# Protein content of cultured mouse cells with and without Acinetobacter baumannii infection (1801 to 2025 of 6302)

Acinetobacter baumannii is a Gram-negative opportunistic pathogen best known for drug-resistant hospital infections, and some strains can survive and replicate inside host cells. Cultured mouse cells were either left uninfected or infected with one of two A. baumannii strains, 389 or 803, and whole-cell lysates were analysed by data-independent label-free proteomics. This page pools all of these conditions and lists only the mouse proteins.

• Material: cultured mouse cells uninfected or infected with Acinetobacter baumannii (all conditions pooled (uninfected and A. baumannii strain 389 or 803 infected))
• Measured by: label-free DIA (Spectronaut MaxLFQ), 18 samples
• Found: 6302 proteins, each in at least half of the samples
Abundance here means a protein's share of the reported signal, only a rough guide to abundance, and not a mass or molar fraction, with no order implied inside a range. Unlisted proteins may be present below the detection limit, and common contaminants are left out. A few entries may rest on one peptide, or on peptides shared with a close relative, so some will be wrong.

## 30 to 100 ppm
Aaas (Aladin); Aak1 (AP2-associated protein kinase 1); Aamp (Angio-associated migratory protein); Abcc3 (ATP-binding cassette sub-family C member 3); Acadvl (Very long-chain specific acyl-CoA dehydrogenase, mitochondrial); Acot9 (Acyl-coenzyme A thioesterase 9, mitochondrial); Adprh (ADP-ribosylhydrolase ARH1); Akr7a2 (Aflatoxin B1 aldehyde reductase member 2); Ampd3 (AMP deaminase 3); Ankfy1 (Rabankyrin-5); Ap1s1 (AP-1 complex subunit sigma-1A); Ap3b1 (AP-3 complex subunit beta-1); Apmap (Adipocyte plasma membrane-associated protein); Arfgap2 (ADP-ribosylation factor GTPase-activating protein 2); Arglu1 (Arginine and glutamate-rich protein 1); Arl2 (ADP-ribosylation factor-like protein 2); Arl3 (ADP-ribosylation factor-like protein 3).
Atp6v1d (V-type proton ATPase subunit D); Aup1 (Lipid droplet-regulating VLDL assembly factor AUP1); B4galnt1 (Beta-1,4 N-acetylgalactosaminyltransferase 1); Bak1 (Bcl-2 homologous antagonist/killer); Bcat1 (Branched-chain-amino-acid aminotransferase, cytosolic); Bcl10 (B-cell lymphoma/leukemia 10); Brix1 (Ribosome biogenesis protein BRX1 homolog); Casp3 (Caspase-3); Cbl (E3 ubiquitin-protein ligase CBL); Ccar2 (Cell cycle and apoptosis regulator protein 2); Ccdc22 (Coiled-coil domain-containing protein 22); Cd2ap (CD2-associated protein); Cd2bp2 (CD2 antigen cytoplasmic tail-binding protein 2); Cdk18 (Cyclin-dependent kinase 18); Cherp (Calcium homeostasis endoplasmic reticulum protein); Chmp5 (Charged multivesicular body protein 5); Chp1 (Calcineurin B homologous protein 1).
Ciao1 (Probable cytosolic iron-sulfur protein assembly protein CIAO1); Ckap5 (Cytoskeleton associated protein 5); Cltb (Clathrin light chain B); Cmas (N-acylneuraminate cytidylyltransferase); Coasy (Bifunctional coenzyme A synthase); Cops5 (COP9 signalosome complex subunit 5); Cpsf1 (Cleavage and polyadenylation specificity factor subunit 1); Creb1 (Cyclic AMP-responsive element-binding protein 1); Cul2 (Cullin-2); Cul3 (Cullin-3); Cxcl10 (C-X-C motif chemokine 10); Cyb5r1 (NADH-cytochrome b5 reductase 1); Dcaf13 (DDB1- and CUL4-associated factor 13); Dis3 (Exosome complex exonuclease RRP44); Dnajb1 (DnaJ homolog subfamily B member 1); Dnajc10 (DnaJ homolog subfamily C member 10); Dync1li2 (Cytoplasmic dynein 1 light intermediate chain 2).
Dynll1 (Dynein light chain 1, cytoplasmic); Dynll2 (Dynein light chain 2, cytoplasmic); Ebp (3-beta-hydroxysteroid-Delta(8),Delta(7)-isomerase); Echs1 (Enoyl-CoA hydratase, mitochondrial); Eea1 (Early endosome antigen 1); Eef1a2 (Elongation factor 1-alpha 2); Enoph1 (Enolase-phosphatase E1); Eny2 (Transcription and mRNA export factor ENY2); Eps8 (Epidermal growth factor receptor kinase substrate 8); Ergic1 (Endoplasmic reticulum-Golgi intermediate compartment protein 1); Erlin2 (Erlin-2); Exosc7 (Exosome complex exonuclease RRP42); Fabp4 (Fatty acid-binding protein, adipocyte); Fads1 (Acyl-CoA (8-3)-desaturase); Fam50a (Protein FAM50A); Fam98a (Protein FAM98A); Fip1l1 (Pre-mRNA 3'-end-processing factor FIP1).
Fis1 (Mitochondrial fission 1 protein); Flnb (Filamin-B); Fundc2 (FUN14 domain-containing protein 2); Fxr2 (FMR1 autosomal homolog 2); Gale (UDP-glucose 4-epimerase); Galnt7 (N-acetylgalactosaminyltransferase 7); Gclc (Glutamate--cysteine ligase catalytic subunit); Gfpt1 (Glutamine--fructose-6-phosphate aminotransferase [isomerizing] 1); Gid8 (Glucose-induced degradation protein 8 homolog); Gnl1 (Guanine nucleotide-binding protein-like 1); Golga4 (Golgin subfamily A member 4); Gtf2i (General transcription factor II I); Gyg1 (Glycogenin-1); H2ac20 (Histone H2A type 2-C); H3c2 (Histone H3.2); Helz2 (3'-5' exoribonuclease HELZ2); Hmgn5 (High mobility group nucleosome-binding domain-containing protein 5).
Hnrnpdl (Heterogeneous nuclear ribonucleoprotein D-like); Hras (GTPase HRas); Hs2st1 (Heparan sulfate 2-O-sulfotransferase 1); Hsd17b11 (Estradiol 17-beta-dehydrogenase 11); Htatip2 (Protein HTATIP2); Iah1 (Isoamyl acetate-hydrolyzing esterase 1 homolog); Ifi202 (Interferon-activable protein 202); Ik (Protein Red); Imp3 (U3 small nucleolar ribonucleoprotein protein IMP3); Inf2 (Inverted formin, FH2 and WH2 domain containing); Iqgap3 (IQ motif containing GTPase activating protein 3); Irf2bp2 (Interferon regulatory factor 2-binding protein 2); Isoc2a (Isochorismatase domain-containing protein 2A); Kdm1a (Lysine-specific histone demethylase 1A); Kpna6 (Importin subunit alpha-7); Lactb2 (Endoribonuclease LACTB2); Letm1 (Mitochondrial proton/calcium exchanger protein).
Lyn (Tyrosine-protein kinase Lyn); Map4 (Microtubule-associated protein 4); Me1 (NADP-dependent malic enzyme); Memo1 (Protein MEMO1); Mmp9 (Matrix metalloproteinase-9); Mmut (Methylmalonyl-CoA mutase, mitochondrial); Mndal (Myeloid cell nuclear differentiation antigen-like protein); Mrpl38 (Large ribosomal subunit protein mL38); Mrpl9 (Large ribosomal subunit protein bL9m); Mta3 (Metastasis associated 3); Mydgf (Myeloid-derived growth factor); Myo1g (Unconventional myosin-Ig); Myo9b (Unconventional myosin-IXb); Naa20 (N-alpha-acetyltransferase 20); Nae1 (NEDD8-activating enzyme E1 regulatory subunit); Naglu (Alpha-N-acetylglucosaminidase); Ncoa5 (Nuclear receptor coactivator 5).
Ndufb5 (NADH dehydrogenase [ubiquinone] 1 beta subcomplex subunit 5, mitochondrial); Ndufb9 (NADH dehydrogenase [ubiquinone] 1 beta subcomplex subunit 9); Nemf (Ribosome quality control complex subunit NEMF); Nfu1 (NFU1 iron-sulfur cluster scaffold homolog, mitochondrial); Nif3l1 (NIF3-like protein 1); Nol6 (Nucleolar protein 6); Npm3 (Nucleoplasmin-3); Nt5c2 (Cytosolic purine 5'-nucleotidase); Nubp1 (Cytosolic Fe-S cluster assembly factor NUBP1); Nup160 (Nuclear pore complex protein Nup160); Nup43 (Nucleoporin Nup43); Nxf1 (Nuclear RNA export factor 1); Odc1 (Ornithine decarboxylase); Ogfr (Opioid growth factor receptor); Palld (Palladin); Pbxip1 (Pre-B-cell leukemia transcription factor-interacting protein 1); Pdcd10 (Programmed cell death protein 10).
Pdcd11 (Protein RRP5 homolog); Pelp1 (Proline-, glutamic acid- and leucine-rich protein 1); Pgm2 (Phosphopentomutase); Pgp (Glycerol-3-phosphate phosphatase); Phf5a (PHD finger-like domain-containing protein 5A); Plbd2 (Putative phospholipase B-like 2); Plcb3 (1-phosphatidylinositol 4,5-bisphosphate phosphodiesterase beta-3); Pld3 (5'-3' exonuclease PLD3); Pno1 (RNA-binding protein PNO1); Poldip3 (Polymerase delta-interacting protein 3); Pop1 (Processing of 1, ribonuclease P/MRP family, (S. cerevisiae)); Ppih (Peptidyl-prolyl cis-trans isomerase); Ppp2r5c (Serine/threonine-protein phosphatase 2A 56 kDa regulatory subunit gamma isoform); Pqbp1 (Polyglutamine-binding protein 1); Prim1 (DNA primase small subunit); Prpf31 (U4/U6 small nuclear ribonucleoprotein Prp31); Prpsap2 (Phosphoribosyl pyrophosphate synthase-associated protein 2).
Prrc2c (Proline-rich coiled-coil 2C); Psmb5 (Proteasome subunit beta type-5); Pwp1 (Periodic tryptophan protein 1 homolog); Pycr2 (Pyrroline-5-carboxylate reductase 2); Pygm (Glycogen phosphorylase, muscle form); Rab9a (Ras-related protein Rab-9A); Ranbp2 (E3 SUMO-protein ligase RanBP2); Rcn2 (Reticulocalbin-2); Rdh11 (Retinol dehydrogenase 11); Renbp (N-acylglucosamine 2-epimerase); Rfc1 (Replication factor C subunit 1); Rgs10 (Regulator of G-protein signaling 10); Ric8a (Chaperone Ric-8A); Rnaseh2a (Ribonuclease H2 subunit A); Rpl7l1 (Large ribosomal subunit protein uL30-like 1); Rragc (Ras-related GTP-binding protein C); Rrm2 (Ribonucleoside-diphosphate reductase subunit M2).
Rrp1 (Ribosomal RNA processing protein 1 homolog A); S100a1 (Protein S100); S100a13 (Protein S100-A13); Sar1b (Small COPII coat GTPase SAR1B); Sart1 (U4/U6.U5 tri-snRNP-associated protein 1); Sbf1 (Myotubularin-related protein 5); Scaf8 (SR-related and CTD-associated factor 8); Sh3glb1 (Endophilin-B1); Sh3pxd2b (SH3 and PX domain-containing protein 2B); Skic8 (Superkiller complex protein 8); Slc2a6 (Solute carrier family 2, facilitated glucose transporter member 6); Smarcd2 (SWI/SNF-related matrix-associated actin-dependent regulator of chromatin subfamily D member 2); Snrpa (U1 small nuclear ribonucleoprotein A); Snrpf (Small nuclear ribonucleoprotein F); Snx27 (Sorting nexin-27); Sord (Sorbitol dehydrogenase); Spg21 (Maspardin).
Sptbn1 (Spectrin beta chain, non-erythrocytic 1); Srgap2 (SLIT-ROBO Rho GTPase-activating protein 2); St3gal5 (Lactosylceramide alpha-2,3-sialyltransferase); Stag2 (Cohesin subunit SA-2); Stat6 (Signal transducer and transcription activator 6); Stk24 (Serine/threonine-protein kinase 24); Stt3b (Dolichyl-diphosphooligosaccharide--protein glycosyltransferase subunit STT3B); Syne1 (Spectrin repeat containing, nuclear envelope 1); Tbc1d5 (TBC1 domain family member 5); Tfap2d (Transcription factor AP-2-delta); Thoc1 (THO complex subunit 1); Tm9sf3 (Transmembrane 9 superfamily member 3); Tmed4 (Transmembrane emp24 domain-containing protein 4); Tmem106a (Transmembrane protein 106A); Tmod1 (Tropomodulin-1); Tor3a (Torsin-3A); Tradd (Tumor necrosis factor receptor type 1-associated DEATH domain protein).
Trex1 (Three-prime repair exonuclease 1); Trim30a (Tripartite motif-containing protein 30A); Trmt1 (tRNA (guanine(26)-N(2))-dimethyltransferase); Tsfm (Elongation factor Ts, mitochondrial); Tubg1 (Tubulin gamma-1 chain); Ube2q2 (Ubiquitin-conjugating enzyme E2 Q2); Ubr4 (E3 ubiquitin-protein ligase UBR4); Ufc1 (Ubiquitin-fold modifier-conjugating enzyme 1); Ufsp2 (Ufm1-specific protease 2); Usp15 (Ubiquitin carboxyl-terminal hydrolase 15); Usp9x (Ubiquitin carboxyl-terminal hydrolase 9X); Vps16 (Vacuolar protein sorting-associated protein 16 homolog); Vps36 (Vacuolar protein-sorting-associated protein 36); Vti1b (Vesicle transport through interaction with t-SNAREs 1B); Washc1 (WASH complex subunit 1); Washc5 (WASH complex subunit 5); Wdr12 (Ribosome biogenesis protein WDR12).
Wdr36 (WD repeat domain 36); Ythdf3 (YTH domain-containing family protein 3); Zc3h15 (Zinc finger CCCH domain-containing protein 15); Zmpste24 (CAAX prenyl protease 1 homolog).